== TG 68:2 ==

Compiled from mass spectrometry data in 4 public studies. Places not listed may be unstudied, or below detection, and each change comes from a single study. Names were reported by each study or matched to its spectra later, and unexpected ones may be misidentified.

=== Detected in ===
• 22Rv1 cells (Homo sapiens)  1 study
• HEK293T cells (Homo sapiens)  1 study
• inguinal adipose tissue (Mus musculus)  1 study
• perigonadal adipose tissue (Mus musculus)  1 study

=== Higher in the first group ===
• lauric acid-rich diet vs normal chow, both with vehicle, in plasma of female mice with experimental autoimmune encephalomyelitis: 2.7-fold (n=9)